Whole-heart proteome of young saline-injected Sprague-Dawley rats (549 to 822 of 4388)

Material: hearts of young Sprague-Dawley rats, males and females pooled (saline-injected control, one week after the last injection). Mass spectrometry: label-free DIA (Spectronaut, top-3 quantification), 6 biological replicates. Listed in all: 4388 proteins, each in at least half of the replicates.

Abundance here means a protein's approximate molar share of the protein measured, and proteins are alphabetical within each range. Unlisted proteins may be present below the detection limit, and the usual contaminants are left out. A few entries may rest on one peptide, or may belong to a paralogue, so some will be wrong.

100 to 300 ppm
A0A0G2K0N8
Acad10, Acyl-CoA dehydrogenase family, member 10 [B5DEF6]
Acad10 [F1LSP2]
Acad8, Acyl-CoA dehydrogenase family, member 8 [M0RDK9]
Acot7, Cytosolic acyl coenzyme A thioester hydrolase [F8WG67]
Actr3, Actin-related protein 3 [A0A0G2K1C0]
Adh4, Alcohol dehydrogenase class-3 [Q7TQ90]
Adh5, Alcohol dehydrogenase class-3 [P12711]
Adsl, Adenylosuccinate lyase [D3ZW08]
Ahcyl2, Adenosylhomocysteinase-like 2 [D3ZWL6]
Ak3, GTP:AMP phosphotransferase AK3, mitochondrial [Q6P2A5]
Akr1c15, Aldo-keto reductase family 1 member C15 [D3ZF77]
Akr7a2, Aflatoxin B1 aldehyde reductase member 2 [Q8CG45]
Aldh4a1 [A0A0G2JVM0]
Aldoc, Fructose-bisphosphate aldolase [A0A0G2K3Q6]
Anp32a, Acidic leucine-rich nuclear phosphoprotein 32 family member A [P49911]
Anxa1, Annexin A1 [P07150]
Arpc2, Arp2/3 complex 34 kDa subunit [A0A0G2K9A2]
Arpc4 [B2RZ72]
Atic, Bifunctional purine biosynthesis protein ATIC [O35567]
Auh, Methylglutaconyl-CoA hydratase, mitochondrial [F1LU71]
Banf1, Barrier-to-autointegration factor [Q9R1T1]
Bckdha, 2-oxoisovalerate dehydrogenase subunit alpha, mitochondrial [P11960]
Bckdhb, 2-oxoisovalerate dehydrogenase subunit beta, mitochondrial [P35738]
Bdh1, D-beta-hydroxybutyrate dehydrogenase, mitochondrial [A0A0G2JSH2]
Bpgm, Phosphoglycerate mutase [Q6P6G4]
Bsg, Basigin [P26453]
Calr, Calreticulin [P18418]
Cap2, Adenylyl cyclase-associated protein 2 [P52481]
Cavin3, Caveolae-associated protein 3 [Q9Z1H9]
Cavin4, Caveolae-associated protein 4 [B1PRL5]
Cct5, T-complex protein 1 subunit epsilon [Q68FQ0]
Cct6a, T-complex protein 1 subunit zeta [Q3MHS9]
Cdc42bpg, non-specific serine/threonine protein kinase [D3Z837]
Cdh13, Cadherin-13 [Q8R490]
Ces1d, Carboxylic ester hydrolase [A0A0G2JY66]
Ces1e, Carboxylesterase 1E [Q63108]
Clic4, Chloride intracellular channel protein [G3V8C4]
Clu, Clusterin [P05371]
Cmbl, Carboxymethylenebutenolidase homolog [Q7TP52]
Cmpk1, UMP-CMP kinase [Q4KM73]
Cmya5, Cardiomyopathy-associated protein 5 [M0R557]
Cnn1, Calponin-1 [Q08290]
Col19a1, Collagen type XIX alpha 1 chain [D3ZCQ0]
Col1a1, Collagen alpha-1(I) chain [P02454]
Col6a1, Collagen alpha-1(VI) chain [D3ZUL3]
Coq5, 2-methoxy-6-polyprenyl-1,4-benzoquinol methylase, mitochondrial [Q4G064]
Coq6, Ubiquinone biosynthesis monooxygenase COQ6, mitochondrial [Q68FU7]
Coq7, NADPH-dependent 3-demethoxyubiquinone 3-hydroxylase, mitochondrial [Q63619]
Coro6, Coronin-6 [Q920J3]
Cox17, Cytochrome c oxidase copper chaperone [Q76MV3]
Cox7c, Cytochrome c oxidase subunit 7C, mitochondrial [P80432]
Cpne6, Copine-6 [D4ACG7]
Ctnnb1, Catenin beta 1 [A0A0G2JT93]
Dag1, Dystroglycan 1 [F1M8K0]
Ddah2, Putative hydrolase DDAH2 [Q6MG60]
Ddx17 [A0A096MIX2]
Ddx3x, RNA helicase [A0A0G2K719]
Ddx49, Probable ATP-dependent RNA helicase DDX49 [B0BNK0]
Dhrs4, Dehydrogenase/reductase SDR family member 4 [Q8VID1]
Dpt, Dermatopontin [B2RZ77]
Dpysl3, Dihydropyrimidinase-related protein 3 [Q62952]
Dynll2, Dynein light chain 2, cytoplasmic [Q78P75]
Dysf, Dysferlin [A0A0G2K7B6]
Eef1d, Elongation factor 1-delta [Q68FR9]
Eif3j, Eukaryotic translation initiation factor 3 subunit J [A0JPM9]
Elp5, Elongator complex protein 5 [B0BMU7]
Epas1 [A0A0G2JYL0]
Erh, Enhancer of rudimentary homolog [B2RYQ5]
F2, Prothrombin [G3V843]
Fech, Ferrochelatase [D3ZBM3]
Fis1, Mitochondrial fission 1 protein [P84817]
Fkbp1a, Peptidyl-prolyl cis-trans isomerase FKBP1A [Q62658]
Fkbp3, peptidylprolyl isomerase [G3V6L9]
Flot1, Flotillin-1 [Q9Z1E1]
Glo1, Lactoylglutathione lyase [Q6P7Q4]
Gm12728 [D3ZSF3]
Gpd1, Glycerol-3-phosphate dehydrogenase [NAD(+)], cytoplasmic [O35077]
Gpx3 [A0A0G2K531]
Grpel1, GrpE protein homolog [A0A0G2JZA2]
Gsn, Gelsolin [Q68FP1]
Gstk1, Glutathione S-transferase kappa [B6DYQ0]
Gstm1, Glutathione S-transferase Mu 1 [P04905]
Gys1, Glycogen [starch] synthase, muscle [A2RRU1]
H1f2, H1.2 linker histone, cluster member [A0A0G2K654]
H4f3, H1.3 linker histone, cluster member [M0R7B4]
Hibch, 3-hydroxyisobutyryl-CoA hydrolase, mitochondrial [Q5XIE6]
Hk2, Hexokinase-2 [P27881]
Hmg1l1 [D3ZCR3]
Hmgb1l1, High mobility group box 1 like 5 [A0A0G2K6P4]
Hnrnpa0, Heterogeneous nuclear ribonucleoprotein A0 [F1M3H8]
Hnrnpab, Heterogeneous nuclear ribonucleoprotein A/B [Q9QX80]
Hnrnpd, Heterogeneous nuclear ribonucleoprotein D0 [Q9JJ54]
Hnrnph1 [A0A0G2JTG7]
Hnrnpl, Heterogeneous nuclear ribonucleoprotein L [F1LQ48]
Hnrnpm, Heterogeneous nuclear ribonucleoprotein M [F1LV13]
Hsd17b4, Peroxisomal multifunctional enzyme type 2 [P97852]
Hspa1a, Heat shock 70 kDa protein 1A [P0DMW0]
Hspa1b, Heat shock 70 kDa protein 1B [P0DMW1]
Igh-1a, Ig gamma-2B chain C region [P20761]
Igh-6, Igh-6 protein [Q569B3]
Ighm [A0A0G2K477]
Inhca, Inhibitor of carbonic anhydrase [A0A0G2K896]
Itga7 [D4A051]
Lamb1, Laminin subunit beta-1 [D3ZQN7]
Lamb2, Laminin subunit beta-2 [M0R6K0]
Lap3, Cytosol aminopeptidase [Q68FS4]
Lims1, LIM and senescent cell antigen-like-containing domain protein [C0KUC6]
LOC100361457 [V9GZ85]
LOC297568 [G3V9J1]
LOC299282 [A0A0G2K1T8]
Lonp1, Lon protease homolog, mitochondrial [Q924S5]
Lpp, Lipoma-preferred partner homolog [Q5XI07]
Lrba, Lipopolysaccharide-responsive and beige-like anchor protein [A0A0G2JYI0]
Lrpprc, Leucine-rich PPR motif-containing protein, mitochondrial [Q5SGE0]
Lrrk2, non-specific serine/threonine protein kinase [F1LNJ1]
Lta4h, Leukotriene A-4 hydrolase [P30349]
Lypla1, Acyl-protein thioesterase 1 [P70470]
Maoa, Amine oxidase [flavin-containing] A [P21396]
Mccc2, Methylcrotonoyl-CoA carboxylase beta chain, mitochondrial [Q5XIT9]
Mcfd2, Multiple coagulation factor deficiency protein 2 homolog [Q6GQY2]
Mfap4, Microfibril associated protein 4 [G3V6A9]
Mgp, Matrix Gla protein [P08494]
Mlycd, Malonyl-CoA decarboxylase, mitochondrial [Q920F5]
Mmut, Methylmalonyl-CoA mutase, mitochondrial [D3ZKG1]
Mpst, 3-mercaptopyruvate sulfurtransferase [P97532]
Mt-atp8, ATP synthase complex subunit 8 [Q8HIC8]
Mt-nd3, NADH-ubiquinone oxidoreductase chain 3 [Q8SEZ1]
Mt-nd5, NADH-ubiquinone oxidoreductase chain 5 [Q8SEZ0]
Mtch2, Mitochondrial carrier 2 [A0A0G2K459]
Mthfd1, C-1-tetrahydrofolate synthase, cytoplasmic [G3V6S5]
Mtx2, Metaxin 2 [Q5U1Z9]
Mybphl, Myosin-binding protein H-like [Q5PQM4]
Myh9, Myosin-9 [G3V6P7]
Myo1c, Unconventional myosin-Ic [Q63355]
Naca, Nascent polypeptide associated complex subunit alpha [M0R9L0]
ND3, NADH-ubiquinone oxidoreductase chain 3 [A0A0A1FZ38]
ND5 [A0A096XKT9]
Ndufa11, NADH dehydrogenase [ubiquinone] 1 alpha subcomplex subunit 11 [Q80W89]
Ndufb6 [D3ZZ21]
Ndufb7, NADH dehydrogenase [ubiquinone] 1 beta subcomplex subunit 7 [D3ZLT1]
Nedd8 [A0A0G2K4G3]
Nono, Non-POU domain-containing octamer-binding protein [Q5FVM4]
Npepps, Aminopeptidase [F1M9V7]
Nsfl1c, NSFL1 cofactor p47 [O35987]
Opa1, Dynamin-like GTPase OPA1, mitochondrial [Q2TA68]
P20762, Ig gamma-2C chain C region
P4hb, Protein disulfide-isomerase [P04785]
Pacsin2, Protein kinase C and casein kinase substrate in neurons 2 [Q6IRI3]
Pafah1b2, Platelet-activating factor acetylhydrolase IB subunit alpha2 [O35264]
Paics, Bifunctional phosphoribosylaminoimidazole carboxylase/phosphoribosylaminoimidazole succinocarboxamide synthetase [P51583]
Pank4, 4'-phosphopantetheine phosphatase [G3V7T3]
Pcbp2, Poly(rC) binding protein 2 [Q6AYU2]
Pdia6, Protein disulfide-isomerase A6 [A0A0G2JSZ5]
Pecr, Peroxisomal trans-2-enoyl-CoA reductase [A0A0G2JVG4]
Pgls, 6-phosphogluconolactonase [P85971]
Pgm5, Phosphoglucomutase-like protein 5 [D3ZVR9]
Phpt1 [D3ZP47]
Phyh, Phytanoyl-CoA dioxygenase, peroxisomal [P57093]
Plg, Plasminogen [Q01177]
Pmm2, Phosphomannomutase [B5DF46]
Ppa2, inorganic diphosphatase [D4A830]
Ppib, Peptidyl-prolyl cis-trans isomerase B [P24368]
Ppp1cb, Serine/threonine-protein phosphatase PP1-beta catalytic subunit [P62142]
Prkaca, cAMP-dependent protein kinase catalytic subunit alpha [P27791]
Prph, Peripherin [F1M7P4]
Psma3, Proteasome subunit alpha type-3 [P18422]
Psma4, Proteasome subunit alpha type-4 [P21670]
Psma5, Proteasome subunit alpha type [Q6P9V6]
Psma7, Proteasome subunit alpha type [A0A0G2K0W9]
Psmb5, Proteasome subunit beta [G3V7Q6]
Psmb6, Proteasome subunit beta type-6 [P28073]
Psmb6l1, Proteasome subunit beta [A0A0G2JSL0]
Psmc2, 26S proteasome regulatory subunit 7 [G3V7L6]
Ptges2, Prostaglandin E synthase 2 [D4AE56]
Ptges3, Prostaglandin E synthase 3 [P83868]
Ptgr1, Prostaglandin reductase 1 [P97584]
Ptms, Parathymosin [B3DM95]
Pygl, Glycogen phosphorylase, liver form [P09811]
Pyurf, Protein preY, mitochondrial [Q5U1Z8]
Q38PG1, AHNAK 1
Q5VJK7, Cardiac titin N2BA isoform
Q6LED0, Histone H3.1
Qdpr, Dihydropteridine reductase [P11348]
Rab11b, RAB11B, member RAS oncogene family [A0A0G2JZR4]
Rack1, Small ribosomal subunit protein RACK1 [P63245]
Rap1b, Ras-related protein Rap-1b [Q62636]
Rars1, Arginine--tRNA ligase, cytoplasmic [P40329]
RGD1564698 [F1LT36]
Rims2, Regulating synaptic membrane exocytosis protein 2 [Q9JIS1]
Rnh1, Ribonuclease inhibitor [A0A0G2K9E0]
Rpl11, Large ribosomal subunit protein uL5 [P62914]
Rpl22, Large ribosomal subunit protein eL22 [Q6PDV8]
Rpl23a, Large ribosomal subunit protein uL23 [B5DES1]
Rpl26, Large ribosomal subunit protein uL24 [G3V6I9]
Rpl26-ps2, Large ribosomal subunit protein uL24 [D4A1Z2]
Rpl27, Large ribosomal subunit protein eL27 [P61354]
Rpl27l7, 60S ribosomal protein L27 [D3ZTK5]
Rpl30, Large ribosomal subunit protein eL30 [P62890]
Rpl36l3, 60S ribosomal protein L36 [D3ZZ95]
Rpl38, Large ribosomal subunit protein eL38 [P63174]
Rpl7, Large ribosomal subunit protein uL30 [B0K031]
Rpl8, Large ribosomal subunit protein uL2 [P62919]
Rplp0, Large ribosomal subunit protein uL10 [P19945]
Rplp2, Large ribosomal subunit protein P2 [P02401]
Rplp2l2, Large ribosomal subunit protein P2 [D4A4D5]
Rps10, Small ribosomal subunit protein eS10 [P63326]
Rps12, 40S ribosomal protein S12 [Q6PDW1]
Rps16, Small ribosomal subunit protein uS9 [P62250]
Rps19, Small ribosomal subunit protein eS19 [P17074]
Rps2, Small ribosomal subunit protein uS5 [O55215]
Rps20, Small ribosomal subunit protein uS10 [A0A0H2UHG7]
Rps6, 40S ribosomal protein S6 [M0RD75]
Rps8, 40S ribosomal protein S8 [B2RYR8]
Rtn4ip1 [B2GUZ6]
Ryr2, Ryanodine receptor 2 [B0LPN4]
S100a10, Protein S100-A10 [P05943]
Sdhc, Succinate dehydrogenase cytochrome b560 subunit, mitochondrial [Q641Z9]
Serbp1, SERPINE1 mRNA-binding protein 1 [Q6AXS5]
Serpina3n, Serine protease inhibitor A3N [A0A0H2UHI5]
Serpinb6 [Q6P9U0]
Sfpq, Splicing factor proline/glutamine rich (Polypyrimidine tract binding protein associated) [Q4KM71]
Sgca, Sarcoglycan, alpha [D3ZDQ9]
Slc25a20 [Q66HP8]
Slc25a20, Mitochondrial carnitine/acylcarnitine carrier protein [P97521]
Slc27a1, long-chain-fatty-acid--CoA ligase [Q6GMM8]
Snrpa, U1 small nuclear ribonucleoprotein A [Q5U214]
Snrpd3, Small nuclear ribonucleoprotein Sm D3 [M0R907]
Snrpe, Small nuclear ribonucleoprotein E [D3ZSP1]
Snta1, Alpha-1-syntrophin [B5DFL0]
Spata16, Spermatogenesis associated 16 [D4A260]
Sptb, Spectrin beta chain [A0A140UHX6]
Sri, LOC683667 protein [B0BNJ1]
Srsf3, Serine/arginine-rich splicing factor 3 [Q0ZFS8]
Sumo2, Small ubiquitin-like modifier 2 [F1M2K3]
Sumo3, Small ubiquitin-related modifier 3 [Q5XIF4]
Synpo2, Synaptopodin-2 [D4A702]
Synpo2l, Synaptopodin 2-like [D3ZZ68]
Taldo1, Transaldolase [Q9EQS0]
Tardbp [I6L9G6]
Tcp1, T-complex protein 1 subunit alpha [P28480]
Tex12 [F1LMB4]
Tkt, Transketolase [P50137]
Tmem126a, Transmembrane protein 126A [Q5HZA9]
Tomm22, Mitochondrial import receptor subunit TOM22 homolog [Q75Q41]
Trap1, Heat shock protein 75 kDa, mitochondrial [Q5XHZ0]
Tst, Thiosulfate sulfurtransferase [P24329]
Ttr, Transthyretin [P02767]
Tuba1a, Tubulin alpha-1A chain [P68370]
Tuba1c, Tubulin alpha-1C chain [Q6AYZ1]
Tubb2a, Tubulin beta-2A chain [P85108]
Tubb6 [Q4QQV0]
Txnl1, Thioredoxin-like protein 1 [Q920J4]
Txnrd2 [A0A0G2K6E2]
Uba1, Ubiquitin-like modifier-activating enzyme 1 [Q5U300]
Ube2l3 [B2RZA9]
Unc45b [A0A096MJB5]
Vars1, Valine--tRNA ligase [Q04462]
Vps35, Vacuolar protein sorting-associated protein 35 [G3V8A5]
Vwa8, von Willebrand factor A domain-containing protein 8 [A0A0G2K3W1]
Ywhaq, 14-3-3 protein theta [P68255]

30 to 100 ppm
Acta1, Actin, alpha skeletal muscle [P68136]
Ankrd29, Ankyrin repeat domain 29 [F1M3B1]
Arl8b, ADP-ribosylation factor-like protein 8B [Q66HA6]
Coq3, Ubiquinone biosynthesis O-methyltransferase, mitochondrial [Q63159]
Impa1, Inositol-1-monophosphatase [F1M978]
Nrap, Nebulin-related anchoring protein [D3Z802]
Psmb1, Proteasome subunit beta [Q6PDW4]
Rpl6, Large ribosomal subunit protein eL6 [P21533]
Rps14, Small ribosomal subunit protein uS11 [P13471]
Rps4x, 40S ribosomal protein S4 [A0A0H2UHX3]
S100a6, Protein S100-A6 [P05964]
Tcap, Telethonin [A6HIS0]
Tulp3, TUB like protein 3 [F1M454]